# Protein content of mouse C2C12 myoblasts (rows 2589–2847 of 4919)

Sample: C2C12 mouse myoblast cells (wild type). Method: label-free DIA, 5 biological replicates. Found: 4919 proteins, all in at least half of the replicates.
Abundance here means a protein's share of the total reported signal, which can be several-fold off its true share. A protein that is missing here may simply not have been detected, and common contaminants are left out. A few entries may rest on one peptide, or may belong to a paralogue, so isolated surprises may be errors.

| gene | description | share (ppm) |
| --- | --- | --- |
| Phax | Phosphorylated adapter RNA export protein | 28 |
| Nmt2 | Glycylpeptide N-tetradecanoyltransferase 2 | 28 |
| Mtcl2 | Microtubule cross-linking factor 2 | 28 |
| Pdlim3 | PDZ and LIM domain protein 3 | 28 |
| Pcid2 | PCI domain-containing protein 2 | 28 |
| Ptges2 | Prostaglandin E synthase 2 | 28 |
| Gpd1l | Glycerol-3-phosphate dehydrogenase 1-like protein | 28 |
| Gprc5a | Retinoic acid-induced protein 3 | 28 |
| Cog6 | Conserved oligomeric Golgi complex subunit 6 | 28 |
| Yipf3 | Protein YIPF3 | 28 |
| Skic2 | Superkiller complex protein 2 | 28 |
| Mrpl40 | Large ribosomal subunit protein mL40 | 28 |
| Champ1 | Chromosome alignment-maintaining phosphoprotein 1 | 28 |
| Map1a | Microtubule-associated protein 1A | 28 |
| Laptm4b | Lysosomal-associated transmembrane protein 4B | 28 |
| Casp8 | Caspase-8 | 28 |
| Mta1 | Metastasis-associated protein MTA1 | 27 |
| Fbxo30 | F-box only protein 30 | 27 |
| Cox14 | Cytochrome c oxidase assembly protein COX14 | 27 |
| Gtf2i | General transcription factor II I | 27 |
| Ubr2 | E3 ubiquitin-protein ligase UBR2 | 27 |
| Dvl2 | Segment polarity protein dishevelled homolog DVL-2 | 27 |
| Man2b2 | Epididymis-specific alpha-mannosidase | 27 |
| Mff | Mitochondrial fission factor | 27 |
| Tmem165 | Putative divalent cation/proton antiporter TMEM165 | 27 |
| Hs2st1 | Heparan sulfate 2-O-sulfotransferase 1 | 27 |
| Ssr3 | Translocon-associated protein subunit gamma | 27 |
| Trappc4 | Trafficking protein particle complex subunit 4 | 27 |
| Phldb1 | Pleckstrin homology-like domain family B member 1 | 27 |
| Ptp4a2 | Protein tyrosine phosphatase type IVA 2 | 27 |
| Cdc40 | Pre-mRNA-processing factor 17 | 27 |
| Pcdhgc3 | Protocadherin gamma C3 | 27 |
| Lrrc57 | Leucine-rich repeat-containing protein 57 | 27 |
| Polr2g | DNA-directed RNA polymerase II subunit RPB7 | 27 |
| Prpf3 | U4/U6 small nuclear ribonucleoprotein Prp3 | 27 |
| Cog1 | Conserved oligomeric Golgi complex subunit 1 | 27 |
| 5730455P16Rik | Protein Njmu-R1 | 27 |
| Gpr137b | G protein-coupled receptor 137B | 27 |
| Hid1 | Protein HID1 | 27 |
| Timm10 | Mitochondrial import inner membrane translocase subunit Tim10 | 27 |
| Ctr9 | RNA polymerase-associated protein CTR9 homolog | 27 |
| Tsr1 | Pre-rRNA-processing protein TSR1 homolog | 27 |
| Nup62 | Nuclear pore glycoprotein p62 | 27 |
| Racgap1 | Rac GTPase-activating protein 1 | 27 |
| Ppp4r3b | Serine/threonine-protein phosphatase 4 regulatory subunit 3B | 27 |
| Rpia | Ribose-5-phosphate isomerase | 27 |
| Rab24 | Ras-related protein Rab-24 | 27 |
| Naa35 | N-alpha-acetyltransferase 35, NatC auxiliary subunit | 27 |
| Cd2bp2 | CD2 antigen cytoplasmic tail-binding protein 2 | 27 |
| Hmgn5 | High mobility group nucleosome-binding domain-containing protein 5 | 27 |
| Chp1 | Calcineurin B homologous protein 1 | 27 |
| Hmox2 | Heme oxygenase 2 | 27 |
| Scyl2 | SCY1-like protein 2 | 27 |
| Bag1 | BAG family molecular chaperone regulator 1 | 27 |
| Rufy2 | RUN and FYVE domain-containing protein 2 | 27 |
| Vps16 | Vacuolar protein sorting-associated protein 16 homolog | 27 |
| Zw10 | Centromere/kinetochore protein zw10 homolog | 27 |
| Pdxdc1 | Pyridoxal-dependent decarboxylase domain-containing protein 1 | 27 |
| Map2k4 | Dual specificity mitogen-activated protein kinase kinase 4 | 27 |
| Mcmbp | Mini-chromosome maintenance complex-binding protein | 27 |
| Arhgdib | Rho GDP-dissociation inhibitor 2 | 26 |
| Rcl1 | RNA 3'-terminal phosphate cyclase-like protein | 26 |
| Gphn | Gephyrin | 26 |
| Ensa | Alpha-endosulfine | 26 |
| Hsdl1 | Inactive hydroxysteroid dehydrogenase-like protein 1 | 26 |
| Ehbp1l1 | EH domain-binding protein 1-like protein 1 | 26 |
| Sptlc1 | Serine palmitoyltransferase 1 | 26 |
| Ppox | Protoporphyrinogen oxidase | 26 |
| Sacm1l | Phosphatidylinositol-3-phosphatase SAC1 | 26 |
| Antkmt | Adenine nucleotide translocase lysine N-methyltransferase | 26 |
| Tppp3 | Tubulin polymerization-promoting protein family member 3 | 26 |
| Cwc22 | Pre-mRNA-splicing factor CWC22 homolog | 26 |
| Ndufaf2 | NADH dehydrogenase [ubiquinone] 1 alpha subcomplex assembly factor 2 | 26 |
| Stat5a/Stat5b | Signal transducer and activator of transcription 5A | 26 |
| Prrx1 | Paired mesoderm homeobox protein 1 | 26 |
| Mettl13 | eEF1A lysine and N-terminal methyltransferase | 26 |
| Armc6 | Armadillo repeat-containing protein 6 | 26 |
| Itpr3 | Inositol 1,4,5-trisphosphate-gated calcium channel ITPR3 | 26 |
| Tfe3 | Transcription factor E3 | 26 |
| Sypl1 | Synaptophysin-like protein 1 | 26 |
| Tmem209 | Transmembrane protein 209 | 26 |
| Pex14 | Peroxisomal membrane protein PEX14 | 26 |
| Timp1 | Metalloproteinase inhibitor 1 | 26 |
| Vnn1 | Pantetheinase | 26 |
| Brd4 | Bromodomain-containing protein 4 | 26 |
| Rnf20 | E3 ubiquitin-protein ligase BRE1A | 26 |
| Ca5b | Carbonic anhydrase 5B, mitochondrial | 26 |
| Dph5 | Diphthine methyl ester synthase | 26 |
| Nadk | NAD kinase | 26 |
| Heatr3 | HEAT repeat-containing protein 3 | 26 |
| Tsnax | Translin-associated protein X | 26 |
| Dctn4 | Dynactin subunit 4 | 26 |
| Tfam | Transcription factor A, mitochondrial | 26 |
| Golga2 | Golgin subfamily A member 2 | 26 |
| Cdc42ep1 | Cdc42 effector protein 1 | 25 |
| Gsdmd | Gasdermin-D | 25 |
| Rbm12 | RNA-binding protein 12 | 25 |
| Nefm | Neurofilament medium polypeptide | 25 |
| Adgre5 | Adhesion G protein-coupled receptor E5 | 25 |
| Mrps25 | Small ribosomal subunit protein mS25 | 25 |
| Maged1 | Melanoma-associated antigen D1 | 25 |
| Mrpl1 | Large ribosomal subunit protein uL1m | 25 |
| Sfr1 | Swi5-dependent recombination DNA repair protein 1 homolog | 25 |
| Aak1 | AP2-associated protein kinase 1 | 25 |
| Atg5 | Autophagy protein 5 | 25 |
| Golph3 | Golgi phosphoprotein 3 | 25 |
| Casp9 | Caspase-9 | 25 |
| Actr1b | Beta-centractin | 25 |
| Ptprs | Receptor-type tyrosine-protein phosphatase S | 25 |
| Anks1a | Ankyrin repeat and SAM domain-containing protein 1A | 25 |
| Pds5a | Sister chromatid cohesion protein PDS5 homolog A | 25 |
| Grcc10 | Protein C10 | 25 |
| Ik | Protein Red | 25 |
| Pih1d1 | PIH1 domain-containing protein 1 | 25 |
| Mapkapk2 | MAP kinase-activated protein kinase 2 | 25 |
| Carnmt1 | Carnosine N-methyltransferase | 25 |
| Ntmt1 | N-terminal Xaa-Pro-Lys N-methyltransferase 1 | 25 |
| Stag2 | Cohesin subunit SA-2 | 25 |
| Exosc1 | Exosome complex component CSL4 | 25 |
| Isca2 | Iron-sulfur cluster assembly 2 homolog, mitochondrial | 25 |
| Phpt1 | 14 kDa phosphohistidine phosphatase | 25 |
| Nek9 | Serine/threonine-protein kinase Nek9 | 25 |
| Rabgap1 | Rab GTPase-activating protein 1 | 25 |
| Pald1 | Paladin | 25 |
| Mrpl23 | Large ribosomal subunit protein uL23m | 25 |
| Vcpip1 | Deubiquitinating protein VCPIP1 | 25 |
| Eya3 | Protein phosphatase EYA3 | 25 |
| Ubxn7 | UBX domain-containing protein 7 | 25 |
| Ankrd40 | Ankyrin repeat domain-containing protein 40 | 25 |
| Syvn1 | E3 ubiquitin-protein ligase synoviolin | 25 |
| Ndufaf7 | Protein arginine methyltransferase NDUFAF7, mitochondrial | 25 |
| Sephs1 | Selenide, water dikinase 1 | 25 |
| Mrpl18 | Large ribosomal subunit protein uL18m | 25 |
| Fn3krp | Ketosamine-3-kinase | 25 |
| Apex2 | DNA-(apurinic or apyrimidinic site) endonuclease 2 | 25 |
| Mrpl28 | Large ribosomal subunit protein bL28m | 24 |
| Cavin4 | Caveolae-associated protein 4 | 24 |
| Fnbp1l | Formin-binding protein 1-like | 24 |
| Snf8 | Vacuolar-sorting protein SNF8 | 24 |
| Snap23 | Synaptosomal-associated protein 23 | 24 |
| Exoc7 | Exocyst complex component 7 | 24 |
| Prkra | Interferon-inducible double-stranded RNA-dependent protein kinase activator A | 24 |
| Zc3h18 | Zinc finger CCCH domain-containing protein 18 | 24 |
| Prkaca | cAMP-dependent protein kinase catalytic subunit alpha | 24 |
| Zc3h15 | Zinc finger CCCH domain-containing protein 15 | 24 |
| Rpap3 | RNA polymerase II-associated protein 3 | 24 |
| Cdk18 | Cyclin-dependent kinase 18 | 24 |
| Tmlhe | Trimethyllysine dioxygenase, mitochondrial | 24 |
| Sec14l1 | SEC14-like protein 1 | 24 |
| Gtf3c1 | General transcription factor 3C polypeptide 1 | 24 |
| Ndufa1 | NADH dehydrogenase [ubiquinone] 1 alpha subcomplex subunit 1 | 24 |
| Setd7 | Histone-lysine N-methyltransferase SETD7 | 24 |
| Mrps33 | Small ribosomal subunit protein mS33 | 24 |
| Rpf2 | Ribosome production factor 2 homolog | 24 |
| Armcx2 | Armadillo repeat-containing X-linked protein 2 | 24 |
| Skic3 | Superkiller complex protein 3 | 24 |
| Mccc1 | Methylcrotonoyl-CoA carboxylase subunit alpha, mitochondrial | 24 |
| Nhp2 | H/ACA ribonucleoprotein complex subunit 2 | 24 |
| Cd47 | Leukocyte surface antigen CD47 | 24 |
| Ccnd1 | G1/S-specific cyclin-D1 | 24 |
| H13 | Histocompatibility 13 | 24 |
| Slain2 | SLAIN motif-containing protein 2 | 24 |
| Rp2 | Protein XRP2 | 24 |
| Wdr46 | WD repeat-containing protein 46 | 24 |
| Grid2 | Glutamate receptor ionotropic, delta-2 | 24 |
| Akr1c14 | 3-alpha-hydroxysteroid dehydrogenase type 1 | 24 |
| Bcl7c | B-cell CLL/lymphoma 7 protein family member C | 24 |
| Tubgcp2 | Gamma-tubulin complex component 2 | 24 |
| Erap1 | Endoplasmic reticulum aminopeptidase 1 | 24 |
| Crot | Peroxisomal carnitine O-octanoyltransferase | 24 |
| Utp15 | U3 small nucleolar RNA-associated protein 15 homolog | 24 |
| Kras | GTPase KRas | 24 |
| Xpo4 | Exportin-4 | 24 |
| Guf1 | Translation factor Guf1, mitochondrial | 24 |
| Gpt2 | Alanine aminotransferase 2 | 24 |
| Pum3 | Pumilio homolog 3 | 24 |
| Mid1ip1 | Mid1-interacting protein 1 | 24 |
| Kti12 | Protein KTI12 homolog | 24 |
| Pwp2 | Periodic tryptophan protein 2 homolog | 24 |
| Lrch2 | Leucine-rich repeat and calponin homology domain-containing protein 2 | 24 |
| Psmg4 | Proteasome assembly chaperone 4 | 24 |
| Srgap2 | SLIT-ROBO Rho GTPase-activating protein 2 | 24 |
| Usp10 | Ubiquitin carboxyl-terminal hydrolase 10 | 24 |
| Ubfd1 | Ubiquitin domain-containing protein UBFD1 | 24 |
| Q8C3W1 | Uncharacterized protein C1orf198 homolog | 24 |
| Itpr2 | Inositol 1,4,5-trisphosphate-gated calcium channel ITPR2 | 24 |
| Pde12 | 2',5'-phosphodiesterase 12 | 24 |
| Mocs3 | Adenylyltransferase and sulfurtransferase MOCS3 | 24 |
| Lsm2 | U6 snRNA-associated Sm-like protein LSm2 | 24 |
| Bphl | Serine hydrolase BPHL | 23 |
| Heatr5a | HEAT repeat-containing protein 5A | 23 |
| Prpf38a | Pre-mRNA-splicing factor 38A | 23 |
| Xrcc1 | DNA repair protein XRCC1 | 23 |
| Zwint | Outer kinetochore KNL1 complex subunit ZWINT | 23 |
| Rbm15 | RNA-binding protein 15 | 23 |
| Tgfb1i1 | Transforming growth factor beta-1-induced transcript 1 protein | 23 |
| Trim32 | E3 ubiquitin-protein ligase TRIM32 | 23 |
| Pgm3 | Phosphoacetylglucosamine mutase | 23 |
| Kctd5 | BTB/POZ domain-containing protein KCTD5 | 23 |
| Gopc | Golgi-associated PDZ and coiled-coil motif-containing protein | 23 |
| Zc3h7b | Zinc finger CCCH type containing 7B | 23 |
| Mrps21 | Small ribosomal subunit protein bS21m | 23 |
| Lamtor3 | Ragulator complex protein LAMTOR3 | 23 |
| Tmem167a | Protein kish-A | 23 |
| Afg3l2 | Mitochondrial inner membrane m-AAA protease component AFG3L2 | 23 |
| Cda | Cytidine deaminase | 23 |
| Elp4 | Elongator complex protein 4 | 23 |
| Phkb | Phosphorylase b kinase regulatory subunit beta | 23 |
| Edc3 | Enhancer of mRNA-decapping protein 3 | 23 |
| Cdk2ap1/Cdk2ap2 | Cyclin-dependent kinase 2-associated protein 1 | 23 |
| Nbn | Nibrin | 23 |
| Or12e8 | Olfactory receptor | 23 |
| Paip2 | Polyadenylate-binding protein-interacting protein 2 | 23 |
| Fpgs | Folylpolyglutamate synthase, mitochondrial | 23 |
| Mgst3 | Glutathione S-transferase 3, mitochondrial | 23 |
| Acad8 | Isobutyryl-CoA dehydrogenase, mitochondrial | 23 |
| Mrpl41 | Large ribosomal subunit protein mL41 | 23 |
| Prpf38b | Pre-mRNA-splicing factor 38B | 23 |
| Ipo8 | Importin-8 | 23 |
| Rnf181 | E3 ubiquitin-protein ligase RNF181 | 23 |
| Tex264 | Testis-expressed protein 264 homolog | 23 |
| Mfap1a/Mfap1b | Microfibrillar-associated protein 1A | 23 |
| Sars2 | Serine--tRNA ligase, mitochondrial | 23 |
| Otud6b | Deubiquitinase OTUD6B | 23 |
| Mpdu1 | Mannose-P-dolichol utilization defect 1 protein | 23 |
| Slc1a5 | Amino acid transporter | 23 |
| Gpc1 | Glypican-1 | 23 |
| Nsa2 | Ribosome biogenesis protein NSA2 homolog | 23 |
| Homer3 | Homer protein homolog 3 | 23 |
| Nfyb | Nuclear transcription factor Y subunit beta | 23 |
| Mrpl16 | Large ribosomal subunit protein uL16m | 23 |
| Gpr179 | G-protein coupled receptor 179 | 23 |
| Tmem119 | Transmembrane protein 119 | 23 |
| Ints5 | Integrator complex subunit 5 | 23 |
| Tpbg | Trophoblast glycoprotein | 23 |
| Fstl1 | Follistatin-related protein 1 | 23 |
| Cul4a | Cullin-4A | 23 |
| Cebpzos | Protein CEBPZOS | 23 |
| Nfkb2 | Nuclear factor NF-kappa-B p100 subunit | 23 |
| Polr2d | DNA-directed RNA polymerase II subunit RPB4 | 23 |
| Ddx20 | Probable ATP-dependent RNA helicase DDX20 | 23 |
| Nmd3 | 60S ribosomal export protein NMD3 | 23 |
| Vrk1 | Serine/threonine-protein kinase VRK1 | 23 |
| Abraxas2 | BRISC complex subunit Abraxas 2 | 23 |
| Xirp1 | Xin actin-binding repeat containing 1 | 23 |
| Mrps9 | Small ribosomal subunit protein uS9m | 23 |
| Bloc1s4 | Biogenesis of lysosome-related organelles complex 1 subunit 4 | 23 |
| Card19 | Caspase recruitment domain-containing protein 19 | 23 |
| Parn | Poly(A)-specific ribonuclease PARN | 23 |
| Ncapg2 | Condensin-2 complex subunit G2 | 23 |
| Acbd6 | Acyl-CoA-binding domain-containing protein 6 | 22 |
| Wdfy1 | WD repeat and FYVE domain-containing protein 1 | 22 |
| Rab4b | Ras-related protein Rab-4B | 22 |
| Riok1 | Serine/threonine-protein kinase RIO1 | 22 |
| Cog5 | Conserved oligomeric Golgi complex subunit 5 | 22 |
| Ccn1 | CCN family member 1 | 22 |
| Gsta3 | Glutathione S-transferase A3 | 22 |
| Pef1 | Peflin | 22 |
| Oxsm | 3-oxoacyl-[acyl-carrier-protein] synthase, mitochondrial | 22 |